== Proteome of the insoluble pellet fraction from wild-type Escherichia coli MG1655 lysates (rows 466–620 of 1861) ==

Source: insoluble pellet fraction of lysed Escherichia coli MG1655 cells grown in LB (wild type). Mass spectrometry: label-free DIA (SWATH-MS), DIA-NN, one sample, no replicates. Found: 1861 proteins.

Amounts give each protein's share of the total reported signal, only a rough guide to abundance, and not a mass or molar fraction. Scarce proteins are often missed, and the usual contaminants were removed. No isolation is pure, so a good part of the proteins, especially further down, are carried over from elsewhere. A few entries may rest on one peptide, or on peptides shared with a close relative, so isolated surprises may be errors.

gene	amount (%)	annotated in
nuoM	0.027	cell inner membrane
rfbD	0.027	
pqiB	0.027	cell inner membrane
mdoG	0.027	periplasm
ychF	0.027	
slyD	0.027	cytoplasm
panB	0.026	cytoplasm
frr	0.026	cytoplasm
pstB	0.026	cell inner membrane
tdcB	0.026	
yccF	0.026	cell inner membrane
gcvT	0.026	
uspA	0.026	cytoplasm
fur	0.026	cytoplasm
proS	0.026	cytoplasm
bipA	0.026	cytoplasm
nupC	0.026	cell inner membrane
selD	0.026	
proQ	0.025	cytoplasm
rimM	0.025	cytoplasm
tdcE	0.025	cytoplasm
ybgI	0.025	
tamA	0.025	cell outer membrane
prc	0.025	cell inner membrane
argS	0.025	cytoplasm
gcvP	0.024	
glf	0.024	
malF	0.024	cell inner membrane
eco	0.024	periplasm
rseP	0.024	cell inner membrane
ygdI	0.024	cell membrane
glpQ	0.024	periplasm
deoB	0.024	cytoplasm
prfB	0.024	cytoplasm
rpoE	0.024	cytoplasm
cdh	0.024	cell inner membrane
hisS	0.024	cytoplasm
acrF/acrB	0.024	cell inner membrane
lipA	0.024	cytoplasm
fabH	0.023	cytoplasm
yebO	0.023	cell membrane
glnQ	0.023	cell inner membrane
sppA	0.023	cell inner membrane
mlaF	0.023	cell inner membrane
rpoC	0.023	
nanE	0.023	
cspD	0.023	cytoplasm
glnB	0.023	
preT	0.023	
ygiW	0.023	periplasm
pspE	0.023	periplasm
mtnN	0.023	
glnP	0.023	cell inner membrane
oppF	0.022	cell inner membrane
yhbY	0.022	cytoplasm
lon	0.022	cytoplasm
mreC	0.022	cell inner membrane
erpA	0.022	
glgA	0.022	
asd	0.022	
aceB	0.022	cytoplasm
seqA	0.022	cytoplasm
surA	0.022	periplasm
uspG	0.022	
ybeZ	0.022	cytoplasm
exbB	0.021	cell inner membrane
nusB	0.021	
galF	0.021	
sohB	0.021	cell inner membrane
ydjA	0.021	
ucpA	0.021	
hslV	0.021	cytoplasm
mrp	0.021	
yfhM	0.021	cell inner membrane
pqiC	0.021	cell outer membrane
fis	0.021	cytoplasm and nucleoid
greA	0.021	
ppsA	0.021	
sspA	0.021	
pheS	0.021	cytoplasm
sra	0.021	cytoplasm
pitA	0.021	cell inner membrane
feoB	0.021	cell inner membrane
ybhL	0.021	cell inner membrane
degQ	0.021	periplasm
tolB	0.021	periplasm
rfbB	0.02	
rpoD	0.02	cytoplasm
ppiB	0.02	cytoplasm
potD	0.02	periplasm
ddlA	0.02	cytoplasm
folD	0.02	
agp	0.02	periplasm
tdh	0.02	cytoplasm
lrp	0.02	
pldA	0.02	cell outer membrane
pepT	0.02	cytoplasm
nrdA	0.02	
bglA	0.02	
nfsA	0.02	
pepQ	0.02	
tdcF	0.02	
pgm	0.02	cytoplasm
sodA	0.02	
lptF	0.02	cell inner membrane
hslO	0.02	cytoplasm
mraY	0.019	cell inner membrane
lptC	0.019	cell inner membrane
lysP	0.019	cell inner membrane
rfbA	0.019	
ribE	0.019	
trpS	0.019	cytoplasm
yicC	0.019	
mdoB	0.019	cell inner membrane
sdaA/sdaB/tdcG	0.019	
lpxT	0.019	cell inner membrane
chbA	0.019	cytoplasm
degS	0.019	cell inner membrane
rpmI	0.019	
ftsQ	0.019	cell inner membrane
lepA	0.019	cell inner membrane
apbE	0.019	cell inner membrane
ynfE/ynfF	0.019	cell membrane
glmM	0.018	
arcB	0.018	cell inner membrane
nlpI	0.018	cell membrane
ygfZ	0.018	cytoplasm
mprA	0.018	
dadA	0.018	cell inner membrane
ypfJ	0.018	membrane
ftsE	0.018	cell inner membrane
tmaR	0.018	cytoplasm
tyrS	0.018	cytoplasm
ccp	0.018	cell inner membrane
murG	0.018	cell inner membrane
dld	0.017	cell inner membrane
purC	0.017	
yceD	0.017	
hldE	0.017	
osmC	0.017	cytoplasm
rbfA	0.017	cytoplasm
yihD	0.017	
uxuA	0.017	
yicH	0.017	cell inner membrane
mlc	0.017	cytoplasm
narX	0.017	cell inner membrane
ygdR	0.017	cell membrane
cpxA	0.017	cell inner membrane
prlC	0.017	
lolC	0.017	cell inner membrane
ftsX	0.017	cell inner membrane
exbD	0.017	cell inner membrane
mdoH	0.017	cell inner membrane
folC	0.017	
carA	0.017	